APOA1 Apolipoprotein A-I in Homo sapiens (entries 1 to 233 of 466)

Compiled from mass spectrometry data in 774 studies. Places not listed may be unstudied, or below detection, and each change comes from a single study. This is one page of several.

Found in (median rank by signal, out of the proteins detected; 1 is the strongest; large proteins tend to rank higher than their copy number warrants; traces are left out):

- aortic valve: #4 of 3800 (1 study)
- mural thrombus: #4 of 1700 (1 study)
- amniotic fluid cells: #5 of 1800 (3 studies, 5 to 260)
- blood: #6 of 950 (3 studies, 5 to 57)
- left atrium: #16 of 5300 (1 study)
- platelet-rich fibrin: #3 of 180 (1 study)
- blood serum: #4 of 310 (38 studies, middle half 3 to 6)
- synovial fluid: #4 of 310 (3 studies, 3 to 12)
- liver metastasis: #20 of 7000 (1 study)
- blood plasma: #4 of 310 (82 studies, middle half 3 to 9)
- follicular fluid: #6 of 590 (2 studies, 2 to 11)
- subcutaneous adipose tissue: #15 of 3100 (4 studies, 9 to 390)
- kidney perfusate: #5 of 310 (1 study)
- aqueous humor: #8 of 700 (7 studies, 4 to 26)
- dental pulp: #9 of 870 (1 study)
- vitreous humor: #8 of 600 (4 studies, 5 to 13)
- synovial membrane: #26 of 7000 (1 study)
- intestine: #15 of 2200 (1 study)
- cerebrospinal fluid: #8 of 680 (34 studies, middle half 6 to 12)
- lymph node: #15 of 2000 (1 study)
- anus: #17 of 2600 (1 study)
- visceral adipose tissue: #16 of 2300 (3 studies, 12 to 180)
- sonicate fluid: #15 of 1900 (2 studies, 13 to 17)
- uterine fluid: #18 of 2400 (1 study)
- bronchoalveolar lavage fluid (Homo sapiens with Severe acute respiratory syndrome coronavirus 2): #10 of 720 (1 study)
- carotid atherosclerotic plaque: #21 of 3000 (2 studies, 11 to 31)
- cord blood plasma: #5 of 150 (1 study)
- nasal secretions: #16 of 1400 (1 study)
- femoral artery: #27 of 3600 (1 study)
- outer foreskin: #11 of 600 (1 study)
- glioblastoma tumor: #28 of 3100 (1 study)
- skull bone marrow: #33 of 4300 (1 study)
- paraganglioma: #30 of 3500 (1 study)
- lymph node perfusate: #20 of 1500 (1 study)
- right atrium: #38 of 5200 (2 studies, 17 to 59)
- blood plasma (Homo sapiens with Severe acute respiratory syndrome coronavirus 2): #9 of 290 (1 study)
- inner foreskin: #13 of 580 (1 study)
- exhaled breath condensate: #9 of 270 (1 study)
- carotid artery: #20 of 1200 (2 studies, 8 to 31)
- mitral valve: #24 of 1900 (2 studies, 19 to 30)
- pancreatic tumor: #42 of 5100 (4 studies, 32 to 92)
- gingival crevicular fluid (Homo sapiens with microbial community): #29 of 2500 (1 study)
- breast: #28 of 2300 (6 studies, 8 to 240)
- tumor interstitial fluid: #22 of 1400 (2 studies, 15 to 30)
- pancreatic stroma: #28 of 2000 (1 study)
- thoracic aorta: #52 of 6800 (1 study)
- thyroid: #28 of 1900 (3 studies, 28 to 36)
- ovarian tumor: #55 of 7300 (3 studies, 38 to 110)
- adrenal gland: #51 of 6300 (3 studies, 41 to 180)
- infrarenal aorta: #32 of 2300 (1 study)
- ileum: #40 of 3500 (1 study)
- kidney tubulointerstitium: #57 of 6800 (1 study)
- skull: #45 of 4200 (2 studies, 16 to 74)
- colon mucosa: #42 of 3700 (4 studies, 39 to 54)
- lung tumor: #48 of 4700 (5 studies, 38 to 130)
- mammary gland: #22 of 950 (1 study)
- articular cartilage: #44 of 3800 (2 studies, 32 to 56)
- ovarian carcinoma: #49 of 4400 (1 study)
- adrenal medulla: #37 of 2400 (1 study)
- wound fluid: #21 of 750 (1 study)
- surgical drain fluid: #32 of 1700 (1 study)
- vestibular schwannoma: #18 of 530 (1 study)
- seminal vesicle: #34 of 1800 (1 study)
- colon submucosa/wall: #45 of 3000 (1 study)
- head and neck squamous cell carcinoma tumor: #80 of 9200 (1 study)
- muscle-tendon tissue: #47 of 3000 (1 study)
- colorectal tumor: #55 of 4000 (5 studies, 37 to 96)
- intervertebral disc (Homo sapiens with Mycobacterium tuberculosis): #34 of 1400 (1 study)
- melanoma tumor: #48 of 2700 (1 study)
- sural nerve: #28 of 920 (1 study)
- colon goblet cells: #76 of 6800 (1 study)
- skin: #39 of 1800 (17 studies, middle half 31 to 100)
- pancreatic neuroendocrine neoplasm: #78 of 7000 (1 study)
- bronchoalveolar lavage fluid: #40 of 1800 (5 studies, 14 to 150)
- olfactory mucosa: #54 of 3300 (1 study)
- cerebrospinal fluid (Homo sapiens with Streptococcus pneumoniae): #12 of 160 (1 study)
- bile: #42 of 2000 (2 studies, 39 to 46)
- peripheral nerve: #20 of 450 (1 study)
- jaw bone: #13 of 190 (1 study)
- exhaled breath condensate (Homo sapiens with Mycobacterium tuberculosis): #15 of 240 (1 study)
- bile duct: #50 of 2800 (2 studies, 36 to 65)
- seroma fluid: #14 of 210 (1 study)
- metastatic pancreatic ductal adenocarcinoma tumor: #82 of 7000 (1 study)
- placenta: #40 of 1600 (3 studies, 22 to 130)
- dermal interstitial fluid: #36 of 1300 (1 study)
- colon: #62 of 3500 (10 studies, middle half 37 to 100)
- drain fluid: #40 of 1500 (1 study)
- nasal mucosa: #52 of 2400 (2 studies, 35 to 70)
- pancreatic tumor stroma: #47 of 1900 (1 study)
- vertebra: #83 of 5700 (1 study)
- left ventricle: #78 of 5000 (5 studies, 41 to 190)
- peritoneum: #20 of 320 (1 study)
- arterial media: #29 of 670 (1 study)
- chorionic villus: #30 of 680 (1 study)
- jejunal mucosa: #93 of 6400 (1 study)
- glioblastoma: #54 of 2000 (4 studies, 26 to 290)
- lung: #64 of 2900 (10 studies, middle half 20 to 94)
- medulloblastoma: #110 of 8200 (1 study)
- prostate: #65 of 2500 (5 studies, 28 to 330)
- occipital artery: #84 of 4200 (1 study)
- thyroid gland: #82 of 4000 (3 studies, 10 to 150)
- medulloblastoma tumor: #120 of 8300 (1 study)
- intervertebral disc: #38 of 750 (2 studies, 31 to 45)
- kidney stone: #28 of 400 (1 study)
- temporal artery: #91 of 4200 (1 study)
- abdominal aorta: #35 of 600 (1 study)
- pelvis bone marrow: #110 of 5500 (1 study)
- gingival crevicular fluid: #44 of 880 (1 study)
- craniopharyngioma: #90 of 3600 (1 study)
- pelvis: #120 of 5400 (1 study)
- amnion: #73 of 2100 (1 study)
- coronary artery: #50 of 880 (1 study)
- gingiva: #65 of 1400 (1 study)
- oral squamous cell carcinoma: #120 of 4600 (1 study)
- meninges: #92 of 2800 (2 studies, 87 to 96)
- meningioma: #57 of 1100 (3 studies, 51 to 84)
- thrombus: #74 of 1800 (2 studies, 26 to 120)
- appendix: #83 of 2000 (1 study)
- right atrial appendage: #120 of 3900 (1 study)
- uterosacral ligament: #55 of 870 (1 study)
- breast tumor: #100 of 3100 (8 studies, middle half 61 to 140)
- melanoma: #150 of 6100 (2 studies, 90 to 200)
- ovary: #110 of 3600 (2 studies, 10 to 220)
- frontal lobe: #110 of 3000 (1 study)
- trigeminal ganglion: #95 of 2300 (1 study)
- breast milk: #33 of 270 (2 studies, 29 to 37)
- tear fluid: #94 of 2100 (8 studies, middle half 35 to 110)
- kidney: #110 of 2700 (10 studies, middle half 68 to 310)
- Burkitt lymphoma tumor: #150 of 4900 (1 study)
- liver: #140 of 4700 (21 studies, middle half 100 to 340)
- lymph: #34 of 250 (1 study)
- glomeruli: #76 of 1200 (4 studies, 55 to 540)
- outer annulus fibrosus: #85 of 1500 (1 study)
- left ventricle myocardium: #120 of 2700 (3 studies, 21 to 300)
- breast lobules: #69 of 900 (1 study)
- platelets: #130 of 3100 (5 studies, 61 to 920)
- type 1 skeletal muscle fibers: #100 of 1900 (1 study)
- brain: #150 of 3800 (5 studies, 60 to 780)
- type 2 skeletal muscle fibers: #100 of 1900 (1 study)
- liver perfusate: #31 of 170 (1 study)
- pancreatic tumor epithelium: #130 of 3200 (1 study)
- liver spheroids: #150 of 3700 (2 studies, 95 to 200)
- tonsil: #150 of 3600 (2 studies, 14 to 280)
- metastatic tumor: #110 of 2100 (1 study)
- spleen: #140 of 3200 (1 study)
- soleus muscle: #170 of 4700 (2 studies, 150 to 200)
- infected red blood cells (Plasmodium falciparum with Homo sapiens): #110 of 1900 (1 study)
- pleura: #190 of 5500 (1 study)
- exocrine pancreas parenchyma: #130 of 2500 (1 study)
- saliva (microbial community with Homo sapiens): #95 of 1200 (2 studies, 29 to 160)
- esophagus: #160 of 3400 (5 studies, 73 to 200)
- inner limiting membrane: #76 of 670 (1 study)
- right ventricle myocardium: #150 of 2600 (1 study)
- left atrial appendage: #150 of 2200 (1 study)
- heart left ventricle: #180 of 3100 (5 studies, 71 to 310)
- esophageal epithelium: #170 of 2500 (1 study)
- sputum: #100 of 960 (5 studies, 11 to 700)
- anterior lens capsule: #250 of 5500 (1 study)
- distal colon: #140 of 1600 (1 study)
- tear fluid and conjunctival cells: #120 of 1100 (1 study)
- dermis: #170 of 2300 (3 studies, 46 to 590)
- skeletal muscle fibers: #160 of 2200 (7 studies, 100 to 430)
- colorectal adenoma: #260 of 5200 (2 studies, 210 to 310)
- saliva: #94 of 640 (14 studies, middle half 61 to 130)
- skeletal muscle: #170 of 2100 (17 studies, middle half 140 to 210)
- leukocytes: #110 of 880 (1 study)
- cerebral thrombus: #88 of 530 (1 study)
- proximal colon: #150 of 1600 (1 study)
- kidney tubules: #280 of 5000 (1 study)
- dental calculus (microbial community with Homo sapiens): #38 of 90 (2 studies, 35 to 41)
- red blood cells: #89 of 490 (3 studies, 85 to 130)
- decidua: #180 of 1900 (1 study)
- glomerulus: #160 of 1600 (6 studies, 51 to 240)
- heart: #190 of 2000 (5 studies, 160 to 280)
- fibroblastic foci: #190 of 2000 (2 studies, 170 to 200)
- hepatocyte spheroids: #240 of 3200 (3 studies, 63 to 350)
- terminal ileum: #170 of 1500 (1 study)
- buccal epithelial cells: #91 of 440 (1 study)
- nucleus pulposus: #38 of 72 (1 study)
- skeletal muscle interstitial fluid: #88 of 380 (1 study)
- myocardium: #240 of 2800 (1 study)
- urinary bladder: #250 of 3100 (2 studies, 48 to 460)
- cartilage: #120 of 620 (1 study)
- interventricular septum: #360 of 5400 (1 study)
- urine: #130 of 700 (14 studies, middle half 46 to 200)
- IVF culture medium: #46 of 88 (1 study)
- epiretinal membrane: #170 of 1200 (1 study)
- pancreas: #300 of 3600 (6 studies, 110 to 1500)
- tubulointerstitium: #180 of 1300 (1 study)
- jejunum: #68 of 160 (1 study)
- high-grade glioma: #310 of 3500 (2 studies, 190 to 430)
- kidney cortex: #360 of 4600 (2 studies, 270 to 450)
- rectal cancer: #350 of 4000 (1 study)
- peripheral blood mononuclear cells: #450 of 6300 (3 studies, 140 to 2300)
- vertebra bone marrow: #420 of 5400 (1 study)
- mature scar: #220 of 1400 (1 study)
- oral squamous cell carcinoma tissue: #250 of 1700 (1 study)
- dorsolateral prefrontal cortex: #330 of 2800 (1 study)
- endometrium: #400 of 4000 (1 study)
- duodenum: #230 of 1300 (2 studies, 170 to 300)
- gastric tumor stroma: #250 of 1500 (1 study)
- vagina (microbial community with Homo sapiens): #150 of 520 (1 study)
- vertebral bone: #130 of 360 (1 study)
- tumor: #560 of 6200 (1 study)
- intracranial artery: #150 of 420 (1 study)
- tooth dentine: #78 of 120 (1 study)
- frontal cortex: #420 of 3300 (5 studies, 230 to 2200)
- placental villi (Homo sapiens with Zika virus): #420 of 3200 (1 study)
- medulla oblongata: #400 of 2900 (1 study)
- jejunal enterocytes: #590 of 6200 (1 study)
- ascending colon: #360 of 2300 (1 study)
- lung alveoli: #320 of 1700 (1 study)
- perirhinal cortex: #540 of 4900 (1 study)
- premotor cortex: #470 of 3700 (1 study)
- memory T cells: #600 of 5500 (1 study)
- liver microtissues: #290 of 1300 (1 study)
- lung airway cells: #320 of 1500 (1 study)
- palmar fascia: #110 of 160 (1 study)
- epithelium overlying fibroblastic foci: #430 of 2500 (1 study)
- hepatocytes: #510 of 3500 (7 studies, 420 to 690)
- semen: #370 of 1800 (1 study)
- placental villi: #520 of 3200 (1 study)
- sensorimotor cortex: #520 of 3200 (1 study)
- blood platelets: #410 of 1900 (3 studies, 190 to 780)
- dorsal subventricular zone: #270 of 770 (1 study)
- pancreatic islets: #710 of 5200 (2 studies, 7 to 1400)
- cerebellar cortex: #340 of 1100 (2 studies, 280 to 390)
- cerebellum: #610 of 3500 (4 studies, 370 to 940)
- feces: #260 of 610 (1 study)
- entorhinal cortex: #730 of 4800 (1 study)
- middle temporal gyrus: #600 of 3200 (1 study)
- hippocampus: #680 of 4100 (4 studies, 240 to 1400)
- mobilized peripheral blood CD34+ cells: #1000 of 8300 (1 study)